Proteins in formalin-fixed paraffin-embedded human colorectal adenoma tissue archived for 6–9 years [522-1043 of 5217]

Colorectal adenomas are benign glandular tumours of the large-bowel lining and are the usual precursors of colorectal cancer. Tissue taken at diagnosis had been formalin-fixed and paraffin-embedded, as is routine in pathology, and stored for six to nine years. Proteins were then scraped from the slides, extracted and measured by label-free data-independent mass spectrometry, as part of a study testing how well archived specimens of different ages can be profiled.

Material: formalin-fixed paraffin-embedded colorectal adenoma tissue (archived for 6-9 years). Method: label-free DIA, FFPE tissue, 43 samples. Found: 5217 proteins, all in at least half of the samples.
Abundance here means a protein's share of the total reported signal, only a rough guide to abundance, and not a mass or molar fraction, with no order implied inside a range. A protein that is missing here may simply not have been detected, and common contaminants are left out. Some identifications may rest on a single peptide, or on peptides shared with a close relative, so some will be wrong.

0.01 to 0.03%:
A0A096LPI6
A2M (Alpha-2-macroglobulin)
AARS1 (Alanine--tRNA ligase, cytoplasmic)
ABHD14B (Putative protein-lysine deacylase ABHD14B)
ACADS (Short-chain specific acyl-CoA dehydrogenase, mitochondrial)
ACAT1 (Acetyl-CoA acetyltransferase, mitochondrial)
ACO1 (Cytoplasmic aconitate hydratase)
ACOT1 (Acyl-coenzyme A thioesterase 1)
ACOT13 (Acyl-coenzyme A thioesterase 13)
ACSL5 (Long-chain-fatty-acid--CoA ligase 5)
ACTA1 (Actin, alpha skeletal muscle)
ACTR2 (Actin-related protein 2)
ADAM10 (Disintegrin and metalloproteinase domain-containing protein 10)
ADD1 (Alpha-adducin)
ADH1B (All-trans-retinol dehydrogenase [NAD(+)] ADH1B)
ADRM1 (Proteasomal ubiquitin receptor ADRM1)
AFG3L2 (Mitochondrial inner membrane m-AAA protease component AFG3L2)
AHNAK2 (Protein AHNAK2)
AHSA1 (Activator of 90 kDa heat shock protein ATPase homolog 1)
AIFM1 (Apoptosis-inducing factor 1, mitochondrial)
AK3 (GTP:AMP phosphotransferase AK3, mitochondrial)
AKR1C3 (Aldo-keto reductase family 1 member C3)
AKR7A2 (Aflatoxin B1 aldehyde reductase member 2)
ALDH1A1 (Aldehyde dehydrogenase 1A1)
ALDH6A1 (Methylmalonate-semialdehyde/malonate-semialdehyde dehydrogenase [acylating], mitochondrial)
ALDH7A1 (Alpha-aminoadipic semialdehyde dehydrogenase)
ALYREF (Aly/REF export factor)
ANP32B (Acidic leucine-rich nuclear phosphoprotein 32 family member B)
ANXA11 (Annexin A11)
ANXA7 (Annexin A7)
AOC3 (Amine oxidase [copper-containing] 3)
AP1B1 (AP-1 complex subunit beta-1)
AP2B1 (AP-2 complex subunit beta)
APEH (Acylamino-acid-releasing enzyme)
APMAP (Adipocyte plasma membrane-associated protein)
ARCN1 (Coatomer subunit delta)
ARFIP1 (Arfaptin-1)
ARHGAP1 (Rho GTPase-activating protein 1)
ARHGDIB (Rho GDP-dissociation inhibitor 2)
ARPC1A (Actin-related protein 2/3 complex subunit 1A)
ARPC2 (Actin-related protein 2/3 complex subunit 2)
ARPC5 (Actin-related protein 2/3 complex subunit 5)
ASAH1 (Acid ceramidase)
ASPH (Aspartyl/asparaginyl beta-hydroxylase)
ATAD3A (ATPase family AAA domain-containing protein 3A)
ATP5F1E/ATP5F1EP2 (ATP synthase F(1) complex subunit epsilon, mitochondrial)
ATP5MF-PTCD1 (Pentatricopeptide repeat-containing protein 1, mitochondrial)
ATP5PF (ATP synthase peripheral stalk subunit F6, mitochondrial)
ATP6V1B2 (V-type proton ATPase subunit B, brain isoform)
BANF1 (Barrier-to-autointegration factor)
BAX (Apoptosis regulator BAX)
BCAS1 (Breast carcinoma-amplified sequence 1)
BDH1 (D-beta-hydroxybutyrate dehydrogenase, mitochondrial)
BLVRB (Flavin reductase (NADPH))
BSG (Basigin)
C1QBP (Complement component 1 Q subcomponent-binding protein, mitochondrial)
C3 (Complement C3)
CA2 (Carbonic anhydrase 2)
CALD1 (Caldesmon)
CAND1 (Cullin-associated NEDD8-dissociated protein 1)
CANX (Calnexin)
CAP1 (Adenylyl cyclase-associated protein 1)
CAPN2 (Calpain-2 catalytic subunit)
CAPNS1 (Calpain small subunit 1)
CARHSP1 (Calcium-regulated heat-stable protein 1)
CAST (Calpastatin)
CCAR2 (Cell cycle and apoptosis regulator protein 2)
CCT5 (T-complex protein 1 subunit epsilon)
CCT6A (T-complex protein 1 subunit zeta)
CCT7 (T-complex protein 1 subunit eta)
CD44 (CD44 antigen)
CD99 (CD99 antigen)
CDC42 (Cell division control protein 42 homolog)
CHCHD2P9/CHCHD2 (Putative coiled-coil-helix-coiled-coil-helix domain-containing protein CHCHD2P9, mitochondrial)
CHCHD3 (MICOS complex subunit MIC19)
CHDH (Choline dehydrogenase, mitochondrial)
CHMP4B (Charged multivesicular body protein 4b)
CIRBP (Cold-inducible RNA-binding protein)
CLC (Galectin-10)
CLCA4 (Calcium-activated chloride channel regulator 4)
CLIC5 (Chloride intracellular channel protein 5)
CLNS1A (Methylosome subunit pICln)
CMAS (N-acylneuraminate cytidylyltransferase)
CMBL (Carboxymethylenebutenolidase homolog)
CNOT8 (CCR4-NOT transcription complex subunit 8)
COASY (Bifunctional coenzyme A synthase)
COL4A1 (Collagen alpha-1(IV) chain)
COL4A2 (Collagen alpha-2(IV) chain)
COMT (Catechol O-methyltransferase)
COPA (Coatomer subunit alpha)
COPB1 (Coatomer subunit beta)
COPE (Coatomer subunit epsilon)
COQ8A (Atypical kinase COQ8A, mitochondrial)
CORO1B (Coronin-1B)
COTL1 (Coactosin-like protein)
CPNE3 (Copine-3)
CPSF6 (Cleavage and polyadenylation specificity factor subunit 6)
CPT1A (Carnitine O-palmitoyltransferase 1, liver isoform)
CRKL (Crk-like protein)
CTNND1 (Catenin delta-1)
CYB5B (Cytochrome b5 type B)
CYB5R3 (NADH-cytochrome b5 reductase 3)
CYC1 (Cytochrome c1, heme protein, mitochondrial)
CYFIP1 (Cytoplasmic FMR1-interacting protein 1)
CYP2S1 (Cytochrome P450 2S1)
DAD1 (Dolichyl-diphosphooligosaccharide--protein glycosyltransferase subunit DAD1)
DARS1 (Aspartate--tRNA ligase, cytoplasmic)
DBNL (Drebrin-like protein)
DCTN2 (Dynactin subunit 2)
DCTPP1 (dCTP pyrophosphatase 1)
DCXR (L-xylulose reductase)
DDAH1 (N(G),N(G)-dimethylarginine dimethylaminohydrolase 1)
DDT (D-dopachrome decarboxylase)
DDX21 (Nucleolar RNA helicase 2)
DDX3X (ATP-dependent RNA helicase DDX3X)
DDX60 (Probable ATP-dependent RNA helicase DDX60)
DES (Desmin)
DHX15 (ATP-dependent RNA helicase DHX15)
DHX57 (Putative ATP-dependent RNA helicase DHX57)
DIABLO (Diablo IAP-binding mitochondrial protein)
DMBT1 (Scavenger receptor cysteine-rich domain-containing protein DMBT1)
DNAJB1 (DnaJ homolog subfamily B member 1)
DNAJB11 (DnaJ homolog subfamily B member 11)
DNPEP (Aspartyl aminopeptidase)
DNPH1 (5-hydroxymethyl-dUMP N-hydrolase)
DPM1 (Dolichol-phosphate mannosyltransferase subunit 1)
DPP8 (Dipeptidyl peptidase 8)
DSTN (Destrin)
DYNC1I2 (Cytoplasmic dynein 1 intermediate chain 2)
DYNC1LI2 (Cytoplasmic dynein 1 light intermediate chain 2)
DYNLL1 (Dynein light chain 1, cytoplasmic)
DYNLRB1 (Dynein light chain roadblock-type 1)
ECHS1 (Enoyl-CoA hydratase, mitochondrial)
ECI1 (Enoyl-CoA delta isomerase 1, mitochondrial)
EDF1 (Endothelial differentiation-related factor 1)
EHD4 (EH domain-containing protein 4)
EIF3A (Eukaryotic translation initiation factor 3 subunit A)
EIF3C (Eukaryotic translation initiation factor 3 subunit C)
EIF3D (Eukaryotic translation initiation factor 3 subunit D)
EIF3K (Eukaryotic translation initiation factor 3 subunit K)
EIF4A3 (Eukaryotic initiation factor 4A-III)
EIF4B (Eukaryotic translation initiation factor 4B)
EIF4G1 (Eukaryotic translation initiation factor 4 gamma 1)
EIF4H (Eukaryotic translation initiation factor 4H)
EIF6 (Eukaryotic translation initiation factor 6)
EML2 (Echinoderm microtubule-associated protein-like 2)
EML4 (Echinoderm microtubule-associated protein-like 4)
ENTPD8 (Ectonucleoside triphosphate diphosphohydrolase 8)
EPB41L2 (Band 4.1-like protein 2)
EPCAM (Epithelial cell adhesion molecule)
EPRS1 (Bifunctional glutamate/proline--tRNA ligase)
EPS8L2 (Epidermal growth factor receptor kinase substrate 8-like protein 2)
ERAP1 (Endoplasmic reticulum aminopeptidase 1)
ERH (Enhancer of rudimentary homolog)
ERLIN2 (Erlin-2)
ERO1A (ERO1-like protein alpha)
ERP29 (Endoplasmic reticulum resident protein 29)
ERP44 (Endoplasmic reticulum resident protein 44)
ESD (S-formylglutathione hydrolase)
ESYT1 (Extended synaptotagmin-1)
FARSA (Phenylalanine--tRNA ligase alpha subunit)
FARSB (Phenylalanine--tRNA ligase beta subunit)
FBL (rRNA 2'-O-methyltransferase fibrillarin)
FBN2 (Fibrillin-2)
FBP1 (Fructose-1,6-bisphosphatase 1)
FEN1 (Flap endonuclease 1)
FGG (Fibrinogen gamma chain)
FIS1 (Mitochondrial fission 1 protein)
FKBP11 (Peptidyl-prolyl cis-trans isomerase FKBP11)
FKBP1A (Peptidyl-prolyl cis-trans isomerase FKBP1A)
FKBP2 (Peptidyl-prolyl cis-trans isomerase FKBP2)
FKBP3 (Peptidyl-prolyl cis-trans isomerase FKBP3)
FN1 (Fibronectin)
FTL (Ferritin light chain)
FXYD3 (FXYD domain-containing ion transport regulator 3)
G3BP1 (Ras GTPase-activating protein-binding protein 1)
GALE (UDP-glucose 4-epimerase)
GALK1 (Galactokinase)
GALM (Galactose mutarotase)
GALNT7 (N-acetylgalactosaminyltransferase 7)
GAR1 (H/ACA ribonucleoprotein complex subunit 1)
GBP1 (Guanylate-binding protein 1)
GCA (Grancalcin)
GLO1 (Lactoylglutathione lyase)
GLS2 (Glutaminase liver isoform, mitochondrial)
GMPPB (Mannose-1-phosphate guanylyltransferase catalytic subunit beta)
GMPS (GMP synthase [glutamine-hydrolyzing])
GNAI1 (Guanine nucleotide-binding protein G(i) subunit alpha-1)
GNAI3 (Guanine nucleotide-binding protein G(i) subunit alpha-3)
GNB1 (Guanine nucleotide-binding protein G(I)/G(S)/G(T) subunit beta-1)
GNB2 (Guanine nucleotide-binding protein G(I)/G(S)/G(T) subunit beta-2)
GNG12 (Guanine nucleotide-binding protein G(I)/G(S)/G(O) subunit gamma-12)
GORASP2 (Golgi reassembly-stacking protein 2)
GOT1 (Aspartate aminotransferase, cytoplasmic)
GPD1L (Glycerol-3-phosphate dehydrogenase 1-like protein)
GPD2 (Glycerol-3-phosphate dehydrogenase, mitochondrial)
GPX1 (Glutathione peroxidase 1)
GSDMD (Gasdermin-D)
GSPT1 (Eukaryotic peptide chain release factor GTP-binding subunit ERF3A)
GSS (Glutathione synthetase)
H1-10 (Histone H1.10)
H2BC20P/H2BC19P (Putative histone H2B type 2-C)
HARS1 (Histidine--tRNA ligase, cytoplasmic)
HBG1 (Hemoglobin subunit gamma-1)
HDAC1 (Histone deacetylase 1)
HDGF (Hepatoma-derived growth factor)
HDHD3 (Haloacid dehalogenase-like hydrolase domain-containing protein 3)
HDLBP (Vigilin)
HEXB (Beta-hexosaminidase subunit beta)
HIBADH (3-hydroxyisobutyrate dehydrogenase, mitochondrial)
HK1 (Hexokinase-1)
HLA-B (HLA class I histocompatibility antigen, B alpha chain)
HLA-C (HLA class I histocompatibility antigen, C alpha chain)
HMGB2 (High mobility group protein B2)
HMGB3 (High mobility group protein B3)
HMGCL (Hydroxymethylglutaryl-CoA lyase, mitochondrial)
HMGN2 (Non-histone chromosomal protein HMG-17)
HMGN4 (High mobility group nucleosome-binding domain-containing protein 4)
HNRNPA0 (Heterogeneous nuclear ribonucleoprotein A0)
HNRNPD (Heterogeneous nuclear ribonucleoprotein D0)
HNRNPF (Heterogeneous nuclear ribonucleoprotein F)
HNRNPUL1 (Heterogeneous nuclear ribonucleoprotein U-like protein 1)
HP1BP3 (Heterochromatin protein 1-binding protein 3)
HSD11B2 (11-beta-hydroxysteroid dehydrogenase type 2)
HSD17B10 (3-hydroxyacyl-CoA dehydrogenase type-2)
HSD17B12 (Very-long-chain 3-oxoacyl-CoA reductase)
HSDL2 (Hydroxysteroid dehydrogenase-like protein 2)
HSPA2 (Heat shock-related 70 kDa protein 2)
HSPA4 (Heat shock 70 kDa protein 4)
HSPG2 (Basement membrane-specific heparan sulfate proteoglycan core protein)
HTATIP2 (Protein HTATIP2)
HYOU1 (Hypoxia up-regulated protein 1)
IARS1 (Isoleucine--tRNA ligase, cytoplasmic)
IDH3A (Isocitrate dehydrogenase [NAD] subunit alpha, mitochondrial)
IGHG3 (Immunoglobulin heavy constant gamma 3)
IGHG4 (Immunoglobulin heavy constant gamma 4)
IGHV1-18 (Immunoglobulin heavy variable 1-18)
IGHV3-7 (Immunoglobulin heavy variable 3-7)
IGKV1-5 (Immunoglobulin kappa variable 1-5)
IGKV2-28/IGKV2D-28 (Immunoglobulin kappa variable 2-28)
IGLV1-47 (Immunoglobulin lambda variable 1-47)
IMMT (MICOS complex subunit MIC60)
IMPA1 (Inositol monophosphatase 1)
IMPDH2 (Inosine-5'-monophosphate dehydrogenase 2)
ITGB1 (Integrin beta-1)
ITGB4 (Integrin beta-4)
ITLN1 (Intelectin-1)
IVD (Isovaleryl-CoA dehydrogenase, mitochondrial)
JPT2 (Jupiter microtubule associated homolog 2)
KHDRBS1 (KH domain-containing, RNA-binding, signal transduction-associated protein 1)
KIF5B (Kinesin-1 heavy chain)
KPNB1 (Importin subunit beta-1)
LAD1 (Ladinin-1)
LAMP1 (Lysosome-associated membrane glycoprotein 1)
LAMP2 (Lysosome-associated membrane glycoprotein 2)
LARS1 (Leucine--tRNA ligase, cytoplasmic)
LCN2 (Neutrophil gelatinase-associated lipocalin)
LETM1 (Mitochondrial proton/calcium exchanger protein)
LGALS9 (Galectin-9)
LIN7C (Protein lin-7 homolog C)
LMAN1 (Protein ERGIC-53)
LOC122394732 (Uncharacterized protein)
LPP (Lipoma-preferred partner)
LRBA (Lipopolysaccharide-responsive and beige-like anchor protein)
LRRC47 (Leucine-rich repeat-containing protein 47)
LSM3 (U6 snRNA-associated Sm-like protein LSm3)
LSM7 (U6 snRNA-associated Sm-like protein LSm7)
LTA4H (Leukotriene A-4 hydrolase)
LUM (Lumican)
MACROH2A2 (Core histone macro-H2A.2)
MAL2 (Protein MAL2)
MAP7 (Ensconsin)
MAPK1 (Mitogen-activated protein kinase 1)
MAPK3 (Mitogen-activated protein kinase 3)
MAPRE1 (Microtubule-associated protein RP/EB family member 1)
MARCKS (Myristoylated alanine-rich C-kinase substrate)
MAT2A (S-adenosylmethionine synthase isoform type-2)
MAT2B (Methionine adenosyltransferase 2 subunit beta)
MBOAT7 (Membrane-bound acylglycerophosphatidylinositol O-acyltransferase MBOAT7)
MBP (Myelin basic protein)
MCTS1 (Malignant T-cell-amplified sequence 1)
MDN1 (Midasin)
ME2 (NAD-dependent malic enzyme, mitochondrial)
MEIOC (Meiosis-specific coiled-coil domain-containing protein MEIOC)
MGST1 (Microsomal glutathione S-transferase 1)
MGST3 (Glutathione S-transferase 3, mitochondrial)
MISP (Mitotic interactor and substrate of PLK1)
MLEC (Malectin)
MOGS (Mannosyl-oligosaccharide glucosidase)
MPG (DNA-3-methyladenine glycosylase)
MPST (3-mercaptopyruvate sulfurtransferase)
MRPL22 (Large ribosomal subunit protein uL22m)
MRPL54 (Large ribosomal subunit protein mL54)
MRPL58 (Large ribosomal subunit protein mL62)
MT-ATP8 (ATP synthase F(0) complex subunit 8)
MTCH2 (Mitochondrial carrier homolog 2)
MTDH (Protein LYRIC)
MUC13 (Mucin-13)
MYH11 (Myosin-11)
MYL9 (Myosin regulatory light polypeptide 9)
MYO1C (Unconventional myosin-Ic)
NACA (Nascent polypeptide-associated complex subunit alpha, muscle-specific form)
NAGK (N-acetyl-D-glucosamine kinase)
NAPRT (Nicotinate phosphoribosyltransferase)
NARS1 (Asparagine--tRNA ligase, cytoplasmic)
NASP (Nuclear autoantigenic sperm protein)
NDRG1 (Protein NDRG1)
NDUFA13 (NADH dehydrogenase [ubiquinone] 1 alpha subcomplex subunit 13)
NDUFB11 (NADH dehydrogenase [ubiquinone] 1 beta subcomplex subunit 11, mitochondrial)
NDUFB4 (NADH dehydrogenase [ubiquinone] 1 beta subcomplex subunit 4)
NDUFS1 (NADH-ubiquinone oxidoreductase 75 kDa subunit, mitochondrial)
NDUFS3 (NADH dehydrogenase [ubiquinone] iron-sulfur protein 3, mitochondrial)
NDUFV2 (NADH dehydrogenase [ubiquinone] flavoprotein 2, mitochondrial)
NHERF1 (Na(+)/H(+) exchange regulatory cofactor NHE-RF1)
NIPSNAP2 (Protein NipSnap homolog 2)
NIT2 (Omega-amidase NIT2)
NME3 (Nucleoside diphosphate kinase 3)
NMES1 (Normal mucosa of esophagus-specific gene 1 protein)
NOP56 (Nucleolar protein 56)
NOP58 (Nucleolar protein 58)
NPEPPS (Puromycin-sensitive aminopeptidase)
NQO1 (NAD(P)H dehydrogenase [quinone] 1)
NRAS (GTPase NRas)
NSF (Vesicle-fusing ATPase)
NUCB1 (Nucleobindin-1)
NUCKS1 (Nuclear ubiquitous casein and cyclin-dependent kinase substrate 1)
NUMA1 (Nuclear mitotic apparatus protein 1)
OGDH (2-oxoglutarate dehydrogenase complex component E1)
OLFM4 (Olfactomedin-4)
OSTC (Oligosaccharyltransferase complex subunit OSTC)
PAFAH1B2 (Platelet-activating factor acetylhydrolase IB subunit alpha2)
PAFAH1B3 (Platelet-activating factor acetylhydrolase IB subunit alpha1)
PAICS (Bifunctional phosphoribosylaminoimidazole carboxylase/phosphoribosylaminoimidazole succinocarboxamide synthetase)
PAK1 (Serine/threonine-protein kinase PAK 1)
PARP1 (Poly [ADP-ribose] polymerase 1)
PAXX (Protein PAXX)
PDAP1 (28 kDa heat- and acid-stable phosphoprotein)
PDHB (Pyruvate dehydrogenase E1 component subunit beta, mitochondrial)
PDXDC1 (Pyridoxal-dependent decarboxylase domain-containing protein 1)
PFKL (ATP-dependent 6-phosphofructokinase, liver type)
PGAM1 (Phosphoglycerate mutase 1)
PGLS (6-phosphogluconolactonase)
PGM1 (Phosphoglucomutase-1)
PGM2 (Phosphopentomutase)
PHF6 (PHD finger protein 6)
PKP3 (Plakophilin-3)
PLS1 (Plastin-1)
PLS3 (Plastin-3)
PMM2 (Phosphomannomutase 2)
PMPCB (Mitochondrial-processing peptidase subunit beta)
POR (NADPH--cytochrome P450 reductase)
PPA2 (Inorganic pyrophosphatase 2, mitochondrial)
PPIF (Peptidyl-prolyl cis-trans isomerase F, mitochondrial)
PPP1R1B (Protein phosphatase 1 regulatory subunit 1B)
PPP2CB/PPP2CA (Serine/threonine-protein phosphatase 2A catalytic subunit beta isoform)
PPP2R1A (Serine/threonine-protein phosphatase 2A 65 kDa regulatory subunit A alpha isoform)
PPP3CA (Protein phosphatase 3 catalytic subunit alpha)
PREP (Prolyl endopeptidase)
PRG2 (Bone marrow proteoglycan)
PRG3 (Proteoglycan 3)
PRKAA1 (5'-AMP-activated protein kinase catalytic subunit alpha-1)
PRKCSH (Glucosidase 2 subunit beta)
PRMT1 (Protein arginine N-methyltransferase 1)
PRR15 (Proline-rich protein 15)
PSMA2 (Proteasome subunit alpha type-2)
PSMA3 (Proteasome subunit alpha type-3)
PSMA5 (Proteasome subunit alpha type-5)
PSMA6 (Proteasome subunit alpha type-6)
PSMA7 (Proteasome subunit alpha type-7)
PSMB1 (Proteasome subunit beta type-1)
PSMB2 (Proteasome subunit beta type-2)
PSMB4 (Proteasome subunit beta type-4)
PSMB6 (Proteasome subunit beta type-6)
PSMB8 (Proteasome subunit beta type-8)
PSMC1 (26S proteasome regulatory subunit 4)
PSMC2 (26S proteasome regulatory subunit 7)
PSMC3 (26S proteasome regulatory subunit 6A)
PSMD14 (26S proteasome non-ATPase regulatory subunit 14)
PSMD5 (26S proteasome non-ATPase regulatory subunit 5)
PSPC1 (Paraspeckle component 1)
PTBP1 (Polypyrimidine tract-binding protein 1)
PTGES3 (Prostaglandin E synthase 3)
PTMA (Prothymosin alpha)
PYCARD (Apoptosis-associated speck-like protein containing a CARD)
PYCR1 (Pyrroline-5-carboxylate reductase 1, mitochondrial)
QARS1 (Glutamine--tRNA ligase)
RAB10 (Ras-related protein Rab-10)
RAB14 (Ras-related protein Rab-14)
RAB1A (Ras-related protein Rab-1A)
RAB2A (Ras-related protein Rab-2A)
RAB5A (Ras-related protein Rab-5A)
RAB5B (Ras-related protein Rab-5B)
RAB6A (Ras-related protein Rab-6A)
RABL3 (Rab-like protein 3)
RAD23B (UV excision repair protein RAD23 homolog B)
RANBP1 (Ran-specific GTPase-activating protein)
RAP1B (Ras-related protein Rap-1b)
RARS1 (Arginine--tRNA ligase, cytoplasmic)
RBM14 (RNA-binding protein 14)
RBM15 (RNA-binding protein 15)
RBM39 (RNA-binding protein 39)
RBM8A (RNA-binding protein 8A)
RCC2 (Protein RCC2)
RCN1 (Reticulocalbin-1)
REG4 (Regenerating islet-derived protein 4)
RNASE2 (Non-secretory ribonuclease)
RPL10 (Large ribosomal subunit protein uL16)
RPL18A (Large ribosomal subunit protein eL20)
RPL21 (Large ribosomal subunit protein eL21)
RPL28 (Large ribosomal subunit protein eL28)
RPL38 (Large ribosomal subunit protein eL38)
RPL9 (Large ribosomal subunit protein uL6)
RPS12 (Small ribosomal subunit protein eS12)
RPS27L (Ribosomal protein eS27-like)
RPS4Y1 (Small ribosomal subunit protein eS4, Y isoform 1)
RSL1D1 (Ribosomal L1 domain-containing protein 1)
RTCB (RNA-splicing ligase RtcB homolog)
RUVBL1 (RuvB-like 1)
S100A10 (Protein S100-A10)
S100A8 (Protein S100-A8)
S100A9 (Protein S100-A9)
SAMM50 (Sorting and assembly machinery component 50 homolog)
SAR1A (Small COPII coat GTPase SAR1A)
SAR1B (Small COPII coat GTPase SAR1B)
SCARB2 (Lysosome membrane protein 2)
SDHA (Succinate dehydrogenase [ubiquinone] flavoprotein subunit, mitochondrial)
SDHB (Succinate dehydrogenase [ubiquinone] iron-sulfur subunit, mitochondrial)
SEC24C (Protein transport protein Sec24C)
SEC31A (Protein transport protein Sec31A)
SEC61A1 (Protein transport protein Sec61 subunit alpha isoform 1)
SEC61B (Protein transport protein Sec61 subunit beta)
SEPTIN7 (Septin-7)
SERPINB5 (Serpin B5)
SERPINB8 (Serpin B8)
SERPINH1 (Serpin H1)
SF3B2 (Splicing factor 3B subunit 2)
SF3B3 (Splicing factor 3B subunit 3)
SF3B6 (Splicing factor 3B subunit 6)
SFXN1 (Sideroflexin-1)
SLC25A13 (Electrogenic aspartate/glutamate antiporter SLC25A13, mitochondrial)
SLIRP (SRA stem-loop-interacting RNA-binding protein, mitochondrial)
SMIM20 (Small integral membrane protein 20)
SNRNP70 (U1 small nuclear ribonucleoprotein 70 kDa)
SNRPA (U1 small nuclear ribonucleoprotein A)
SNRPA1 (U2 small nuclear ribonucleoprotein A')
SNRPD1 (Small nuclear ribonucleoprotein Sm D1)
SNRPE (Small nuclear ribonucleoprotein E)
SNRPGP15/SNRPG (Putative small nuclear ribonucleoprotein G-like protein 15)
SNU13 (NHP2-like protein 1)
SNX2 (Sorting nexin-2)
SOD1 (Superoxide dismutase [Cu-Zn])
SOD2 (Superoxide dismutase [Mn], mitochondrial)
SORL1 (Sortilin-related receptor)
SPCS3 (Signal peptidase complex subunit 3)
SPR (Sepiapterin reductase)
SRP14 (Signal recognition particle 14 kDa protein)
SRRM2 (Serine/arginine repetitive matrix protein 2)
SRSF11 (Serine/arginine-rich splicing factor 11)
SRSF6 (Serine/arginine-rich splicing factor 6)
SRSF9 (Serine/arginine-rich splicing factor 9)
SSB (Lupus La protein)
SSR4 (Translocon-associated protein subunit delta)
STARD10 (START domain-containing protein 10)
STT3B (Dolichyl-diphosphooligosaccharide--protein glycosyltransferase subunit STT3B)
STX7 (Syntaxin-7)
SUCLG1 (Succinate--CoA ligase [ADP/GDP-forming] subunit alpha, mitochondrial)
SULT1A1 (Sulfotransferase 1A1)
SUMO3 (Small ubiquitin-related modifier 3)
SYNCRIP (Heterogeneous nuclear ribonucleoprotein Q)
TAPBP (Tapasin)
TBCA (Tubulin-specific chaperone A)
TFAM (Transcription factor A, mitochondrial)
TFRC (Transferrin receptor protein 1)
TGM2 (Protein-glutamine gamma-glutamyltransferase 2)
TIMM8A (Mitochondrial import inner membrane translocase subunit Tim8 A)
TLN1 (Talin-1)
TLN2 (Talin-2)
TM9SF4 (Transmembrane 9 superfamily member 4)
TMA7B/TMA7 (Translation machinery-associated protein 7B)
TMED9 (Transmembrane emp24 domain-containing protein 9)
TMEM63A (Mechanosensitive cation channel TMEM63A)
TMSB4X (Thymosin beta-4)
TMT1A (Thiol S-methyltransferase TMT1A)
TNC (Tenascin)
TOMM20 (Mitochondrial import receptor subunit TOM20 homolog)
TPD52L2 (Tumor protein D54)
TPM2 (Tropomyosin beta chain)
TRA2B (Transformer-2 protein homolog beta)
TRAP1 (Heat shock protein 75 kDa, mitochondrial)
TRIM28 (Transcription intermediary factor 1-beta)
TRIR (Telomerase RNA component interacting RNase)
TSPAN13 (Tetraspanin-13)
TSPAN8 (Tetraspanin-8)
TTLL12 (Tubulin--tyrosine ligase-like protein 12)
TUBA1C (Tubulin alpha-1C chain)
TUBA3C
TWF1 (Twinfilin-1)
TXNDC12 (Thioredoxin domain-containing protein 12)
TXNDC17 (Thioredoxin domain-containing protein 17)
U2AF1 (Splicing factor U2AF 35 kDa subunit)
U2SURP (U2 snRNP-associated SURP motif-containing protein)
UBA2 (SUMO-activating enzyme subunit 2)
UBE2L3 (Ubiquitin-conjugating enzyme E2 L3)
UFM1 (Ubiquitin-fold modifier 1)
UGGT1 (UDP-glucose:glycoprotein glucosyltransferase 1)
UGP2 (UTP--glucose-1-phosphate uridylyltransferase)
UQCRC2 (Cytochrome b-c1 complex subunit 2, mitochondrial)
UQCRH (Cytochrome b-c1 complex subunit 6, mitochondrial)
USO1 (General vesicular transport factor p115)
USP5 (Ubiquitin carboxyl-terminal hydrolase 5)
VAPA (Vesicle-associated membrane protein-associated protein A)
VARS1 (Valine--tRNA ligase)
VASP (Vasodilator-stimulated phosphoprotein)
VAT1 (Synaptic vesicle membrane protein VAT-1 homolog)
VPS35 (Vacuolar protein sorting-associated protein 35)
VTA1 (Vacuolar protein sorting-associated protein VTA1 homolog)
XRCC5 (X-ray repair cross-complementing protein 5)
YBX3 (Y-box-binding protein 3)
YWHAG (14-3-3 protein gamma)
YWHAQ (14-3-3 protein theta)
ZNF207 (BUB3-interacting and GLEBS motif-containing protein ZNF207)
ZYX (Zyxin)